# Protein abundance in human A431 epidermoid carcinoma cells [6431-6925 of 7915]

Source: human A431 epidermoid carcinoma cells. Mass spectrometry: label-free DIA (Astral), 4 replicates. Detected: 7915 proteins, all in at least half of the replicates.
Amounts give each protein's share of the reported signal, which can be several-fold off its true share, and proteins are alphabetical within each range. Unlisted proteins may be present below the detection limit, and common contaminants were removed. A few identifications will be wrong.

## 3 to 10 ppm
ADAT3 [Q96EY9]; AGA [P20933]; AIRIM [Q9NX04]; ALDH3B1 [P43353]; ALKBH6 [Q3KRA9]; AMBRA1 [Q9C0C7]; AMOTL1 [Q8IY63]; AMPD3 [Q01432]; APBA3 [O96018]; APPBP2 [Q92624].
ARFRP1 [Q13795]; ARG2 [P78540]; ARHGAP21 [Q5T5U3]; ARID4B [Q4LE39]; ARSB [P15848]; ASTE1 [Q2TB18]; ASXL2 [Q76L83]; ATF2 [P15336]; ATF6B [Q99941]; ATP11A [P98196].
BIRC5 [O15392]; C2CD2L [O14523]; C5orf24 [Q7Z6I8]; C6orf89 [Q6UWU4]; CAAP1 [Q9H8G2]; CASP10 [Q92851]; CAVIN3 [Q969G5]; CCDC174 [Q6PII3]; CCM2 [Q9BSQ5]; CDC42EP3 [Q9UKI2].
CDC6 [Q99741]; CDCA7 [Q9BWT1]; CELSR2 [Q9HCU4]; CENPI [Q92674]; CENPK [Q9BS16]; CENPS [Q8N2Z9]; CHKB [Q9Y259]; CIAO3 [Q9H6Q4]; CIBAR1 [A1XBS5]; CLK2 [P49760].
CNOT6 [Q9ULM6]; COPRS [Q9NQ92]; CRCP [O75575]; CSF1 [P09603]; CUL9 [Q8IWT3]; DAB2IP [Q5VWQ8]; DAPP1 [Q9UN19]; DCAF10 [Q5QP82]; DDHD1 [Q8NEL9]; DGLUCY [Q7Z3D6].
DIP2A [Q14689]; DNAJA4 [Q8WW22]; DOLK [Q9UPQ8]; DPP8 [Q6V1X1]; DYNC2I1 [Q8WVS4]; ELF2 [Q15723]; ELMO2 [Q96JJ3]; ERBB3 [P21860]; ERICH1 [Q86X53]; EXOG [Q9Y2C4].
FASTKD3 [Q14CZ7]; FBXL12 [Q9NXK8]; FBXO16 [Q8IX29]; FBXO4 [Q9UKT5]; FBXO42 [Q6P3S6]; FBXW11 [Q9UKB1]; FGFR1OP2 [Q9NVK5]; FHIP1B [Q8N612]; FKBPL [Q9UIM3]; FMC1 [Q96HJ9].
FMN1 [Q68DA7]; FRMD4A [Q9P2Q2]; FRMD6 [Q96NE9]; GAB1 [Q13480]; GALNT10 [Q86SR1]; GGNBP2 [Q9H3C7]; GLIPR1 [P48060]; GLMP [Q8WWB7]; GRHL1 [Q9NZI5]; GRIP1 [Q9Y3R0].
GSE1 [Q14687]; HDAC10 [Q969S8]; HDAC8 [Q9BY41]; HECTD3 [Q5T447]; HECTD4 [Q9Y4D8]; IFRD1 [O00458]; IFT140 [Q96RY7]; IGF1R [P08069]; IKBKB [O14920]; INTS15 [Q96N11].
ISY1 [Q9ULR0]; JMY [Q8N9B5]; KANK1 [Q14678]; KDM4A [O75164]; KDM5A [P29375]; KIF13A [Q9H1H9]; KIF18A [Q8NI77]; KIF7 [Q2M1P5]; LCOR [Q96JN0]; LENG9 [Q96B70].
LIPE [Q05469]; LMTK2 [Q8IWU2]; LRCH4 [O75427]; LZTR1 [Q8N653]; MAFF [Q9ULX9]; MAN2B2 [Q9Y2E5]; MAP3K6 [O95382]; MAP4K3 [Q8IVH8]; METTL17 [Q9H7H0]; METTL18 [O95568].
MIEF1 [Q9NQG6]; MINK1 [Q8N4C8]; MMADHC [Q9H3L0]; MRTFA [Q969V6]; MSL1 [Q68DK7]; MTHFR [P42898]; MTX3 [Q5HYI7]; MXRA7 [P84157]; MYC [P01106]; NAB1 [Q13506].
NADSYN1 [Q6IA69]; NARF [Q9UHQ1]; NDUFAF5 [Q5TEU4]; NFYC [Q13952]; NHEJ1 [Q9H9Q4]; NHLRC3 [Q5JS37]; NIPAL3 [Q6P499]; NKIRAS2 [Q9NYR9]; NUBPL [Q8TB37]; OAS1 [P00973].
PAFAH2 [Q99487]; PAN3 [Q58A45]; PANK2 [Q9BZ23]; PANK3 [Q9H999]; PBX2 [P40425]; PCDHA8 [Q9Y5H6]; PDK1 [Q15118]; PDSS2 [Q86YH6]; PEX12 [O00623]; PFKFB4 [Q16877].
PGS1 [Q32NB8]; PHF20 [Q9BVI0]; PIK3C2B [O00750]; PIP4P2 [Q8N4L2]; PITPNC1 [Q9UKF7]; PKD2 [Q13563]; PLAUR [Q03405]; PLD2 [O14939]; PMM1 [Q92871]; PNMA1 [Q8ND90].
POC1A [Q8NBT0]; POLM [Q9NP87]; PPP1R13B [Q96KQ4]; PPP1R16A [Q96I34]; PPP4R4 [Q6NUP7]; PRDM2 [Q13029]; PRELID3B [Q9Y3B1]; PRKCH [P24723]; PRMT9 [Q6P2P2]; PUS3 [Q9BZE2].
PUS7L [Q9H0K6]; RAB28 [P51157]; RAD17 [O75943]; RAD51 [Q06609]; RALGAPA1 [Q6GYQ0]; RBCK1 [Q9BYM8]; RBM15B [Q8NDT2]; RCCD1 [A6NED2]; RFTN1 [Q14699]; RGP1 [Q92546].
RHBDF2 [Q6PJF5]; RNF149 [Q8NC42]; RNF168 [Q8IYW5]; RNF169 [Q8NCN4]; RNF31 [Q96EP0]; RNF4 [P78317]; RPUSD4 [Q96CM3]; RWDD3 [Q9Y3V2]; SDHAF2 [Q9NX18]; SEC14L4 [Q9UDX3].
SEC61A2 [Q9H9S3]; SELENOO [Q9BVL4]; SENP1 [Q9P0U3]; SENP2 [Q9HC62]; SERGEF [Q9UGK8]; SERPINE1 [P05121]; SFMBT1 [Q9UHJ3]; SFR1 [Q86XK3]; SFT2D3 [Q587I9]; SGSH [P51688].
SH3PXD2A [Q5TCZ1]; SIGIRR [Q6IA17]; SIK3 [Q9Y2K2]; SLC18B1 [Q6NT16]; SLC27A1 [Q6PCB7]; SLC5A3 [P53794]; SLC67A1 [Q96BI1]; SLC6A8 [P48029]; SMIM20 [Q8N5G0]; SMOC1 [Q9H4F8].
SMPD2 [O60906]; SMURF2 [Q9HAU4]; SNX30 [Q5VWJ9]; SP110 [Q9HB58]; SP2 [Q02086]; SPATA33 [Q96N06]; SPDL1 [Q96EA4]; SPG11 [Q96JI7]; SPIRE1 [Q08AE8]; SPOP [O43791].
SPRY4 [Q9C004]; SPRYD3 [Q8NCJ5]; STK11 [Q15831]; STK17A [Q9UEE5]; SUFU [Q9UMX1]; SYNJ2 [O15056]; TADA3 [O75528]; TAF3 [Q5VWG9]; TAF5L [O75529]; TARBP1 [Q13395].
TATDN3 [Q17R31]; TBC1D1 [Q86TI0]; TCEAL9 [Q9UHQ7]; TDRD3 [Q9H7E2]; TEC [P42680]; TENT2 [Q6PIY7]; TFAP2C [Q92754]; TGFB1I1 [O43294]; TGOLN2 [O43493]; TIMM10 [P62072].
TMEM164 [Q5U3C3]; TMPPE [Q6ZT21]; TMX4 [Q9H1E5]; TNFRSF10A [O00220]; TNRC18 [O15417]; TNRC6A [Q8NDV7]; TRAF3IP1 [Q8TDR0]; TRERF1 [Q96PN7]; TRIM14 [Q14142]; TRIM38 [O00635].
TRPS1 [Q9UHF7]; TTC33 [Q6PID6]; TTC39B [Q5VTQ0]; TTF1 [Q15361]; TXNRD3 [Q86VQ6]; TYW1 [Q9NV66]; UBE2C [O00762]; ULK1 [O75385]; ULK3 [Q6PHR2]; USP4 [Q13107].
VGLL1 [Q99990]; VHL [P40337]; XPA [P23025]; YOD1 [Q5VVQ6]; YY2 [O15391]; ZBTB21 [Q9ULJ3]; ZBTB33 [Q86T24]; ZFAND2B [Q8WV99]; ZFP36L2 [P47974]; ZFY/ZFX [P08048].
ZNF507 [Q8TCN5]; ZSWIM8 [A7E2V4]; ZZEF1 [O43149].

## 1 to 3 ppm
ABL1 [P00519]; ADAP1 [O75689]; ADCK1 [Q86TW2]; ADCY9 [O60503]; ADNP2 [Q6IQ32]; ALKBH8 [Q96BT7]; ALMS1 [Q8TCU4]; ANKIB1 [Q9P2G1]; ANKRD11 [Q6UB99]; ANKRD26 [Q9UPS8]; ANKRD39 [Q53RE8]; APBB2 [Q92870]; ARHGAP19 [Q14CB8]; ASPHD1 [Q5U4P2]; ASXL1 [Q8IXJ9]; ATP6V0D2 [Q8N8Y2]; BTBD2 [Q9BX70]; C1orf50 [Q9BV19]; C2CD2 [Q9Y426]; C6orf120 [Q7Z4R8]; C7orf25 [Q9BPX7].
C9orf85 [Q96MD7]; CAMKMT [Q7Z624]; CCDC117 [Q8IWD4]; CCDC14 [Q49A88]; CCDC61 [Q9Y6R9]; CD109 [Q6YHK3]; CEMIP2 [Q9UHN6]; CENPP [Q6IPU0]; CEP128 [Q6ZU80]; CHD7 [Q9P2D1]; CHIC2 [Q9UKJ5]; CHPF2 [Q9P2E5]; CLIP4 [Q8N3C7]; CLMP [Q9H6B4]; CLSTN1 [O94985]; CNKSR1 [Q969H4]; CNST [Q6PJW8]; CRTC1 [Q6UUV9]; CRYBG2 [Q8N1P7]; CSNK1E [P49674]; CYLD [Q9NQC7].
DCAF16 [Q9NXF7]; DENND2B [P78524]; DHDDS [Q86SQ9]; DMXL1 [Q9Y485]; DNAJC6 [O75061]; DNLZ [Q5SXM8]; DROSHA [Q9NRR4]; EDEM1 [Q92611]; EEF2KMT [Q96G04]; EIF2AK3 [Q9NZJ5]; EMC9 [Q9Y3B6]; ENGASE [Q8NFI3]; ETV3 [P41162]; FABP6 [P51161]; FANCB [Q8NB91]; FBXL15 [Q9H469]; FBXL19 [Q6PCT2]; FBXL3 [Q9UKT7]; FBXO41 [Q8TF61]; FBXO5 [Q9UKT4]; FRS2 [Q8WU20].
G6PC3 [Q9BUM1]; GALNT4 [Q8N4A0]; GALT [P07902]; GATA6 [Q92908]; GATAD1 [Q8WUU5]; GID8 [Q9NWU2]; GIGYF1 [O75420]; GPAM [Q9HCL2]; GPBP1L1 [Q9HC44]; GPR108 [Q9NPR9]; GZF1 [Q9H116]; HABP4 [Q5JVS0]; HACD1 [B0YJ81]; HERPUD1 [Q15011]; IFT52 [Q9Y366]; IFT88 [Q13099]; IL1RAP [Q9NPH3]; IL36G [Q9NZH8]; IL6ST [P40189]; ING1 [Q9UK53]; IQSEC1 [Q6DN90].
IREB2 [P48200]; ITM2C [Q9NQX7]; KANSL2 [Q9H9L4]; KIF18B [Q86Y91]; KIF19 [Q2TAC6]; KMT2C [Q8NEZ4]; KMT5A [Q9NQR1]; KRIT1 [O00522]; L3MBTL3 [Q96JM7]; LARP6 [Q9BRS8]; LIN54 [Q6MZP7]; LPGAT1 [Q92604]; LRRC45 [Q96CN5]; MAN2C1 [Q9NTJ4]; MAPDA [Q6DHV7]; MBNL3 [Q9NUK0]; MED13 [Q9UHV7]; MED7 [O43513]; MEF2D [Q14814]; METTL9 [Q9H1A3]; MEX3C [Q5U5Q3].
MGAT2 [Q10469]; MID2 [Q9UJV3]; MIGA1 [Q8NAN2]; MLLT10 [P55197]; MLX [Q9UH92]; MPLKIP [Q8TAP9]; MT-ATP6 [P00846]; MTF1 [Q14872]; MTFMT [Q96DP5]; MTMR14 [Q8NCE2]; MTNAP1 [Q9BSJ5]; MYH11 [P35749]; NDFIP2 [Q9NV92]; NEU3 [Q9UQ49]; NGRN [Q9NPE2]; NKIRAS1 [Q9NYS0]; NLRX1 [Q86UT6]; NOCT [Q9UK39]; NPAT [Q14207]; NRIP1 [P48552]; NUDT8 [Q8WV74].
OFD1 [O75665]; PAM [P19021]; PARP16 [Q8N5Y8]; PCBD2 [Q9H0N5]; PCGF5 [Q86SE9]; PEAK1 [Q9H792]; PEX11A [O75192]; PHLDB3 [Q6NSJ2]; PHYKPL [Q8IUZ5]; PIGO [Q8TEQ8]; PLXNA2 [O75051]; PMS1 [P54277]; POLR3K [Q9Y2Y1]; PPIL3 [Q9H2H8]; PPP1R35 [Q8TAP8]; PPP2CB [P62714]; PRKAB2 [O43741]; PRPF40B [Q6NWY9]; PRXL2C [Q7RTV5]; PTPRE [P23469]; PTTG2/PTTG1 [Q9NZH5].
PYGO2 [Q9BRQ0]; RAB2B [Q8WUD1]; RAD54L2 [Q9Y4B4]; RALGAPA2 [Q2PPJ7]; RANGRF [Q9HD47]; RAP1GAP [P47736]; RBBP8 [Q99708]; RBMS1 [P29558]; RC3H2 [Q9HBD1]; RECQL4 [O94761]; REXO1 [Q8N1G1]; RFFL [Q8WZ73]; RGPD4/RGPD3/RGPD8/… [Q7Z3J3]; RHOF [Q9HBH0]; RLF [Q13129]; RLIM [Q9NVW2]; RNF216 [Q9NWF9]; RRAGA [Q7L523]; RRN3 [Q9NYV6]; RSAD1 [Q9HA92]; RUFY3 [Q7L099].
RUSC1 [Q9BVN2]; SAV1 [Q9H4B6]; SDC1 [P18827]; SDCCAG8 [Q86SQ7]; SFXN2 [Q96NB2]; SGTB [Q96EQ0]; SH2D5 [Q6ZV89]; SIKE1 [Q9BRV8]; SLC15A4 [Q8N697]; SLC25A44 [Q96H78]; SLC41A1 [Q8IVJ1]; SLC41A3 [Q96GZ6]; SLC6A9 [P48067]; SLCO4A1 [Q96BD0]; SNAPC1 [Q16533]; SNRNP48 [Q6IEG0]; SPG7 [Q9UQ90]; SPNS1 [Q9H2V7]; SRR [Q9GZT4]; ST14 [Q9Y5Y6]; ST3GAL1 [Q11201].
STAMBPL1 [Q96FJ0]; STIL [Q15468]; TAB3 [Q8N5C8]; TADA1 [Q96BN2]; TAF1B [Q53T94]; TAGLN3 [Q9UI15]; TCHP [Q9BT92]; TECPR2 [O15040]; TFEB [P19484]; TIMM8A [O60220]; TMED3 [Q9Y3Q3]; TMEM120B [A0PK00]; TMEM126B [Q8IUX1]; TMEM177 [Q53S58]; TMEM53 [Q6P2H8]; TMEM67 [Q5HYA8]; TNRC6B [Q9UPQ9]; TOR3A [Q9H497]; TPCN1 [Q9ULQ1]; TPK1 [Q9H3S4]; TRAPPC10 [P48553].
TROAP [Q12815]; TTC14 [Q96N46]; TTC21B [Q7Z4L5]; TTYH3 [Q9C0H2]; UBAP1 [Q9NZ09]; UBE3B [Q7Z3V4]; UBN1 [Q9NPG3]; UGCG [Q16739]; UPF3A [Q9H1J1]; USP20 [Q9Y2K6]; USP30 [Q70CQ3]; USP40 [Q9NVE5]; VDR [P11473]; VRK3 [Q8IV63]; ZBED4 [O75132]; ZBTB9 [Q96C00]; ZC2HC1A [Q96GY0]; ZDHHC3 [Q9NYG2]; ZMIZ2 [Q8NF64]; ZNF146 [Q15072]; ZNF277 [Q9NRM2].
ZNF407 [Q9C0G0].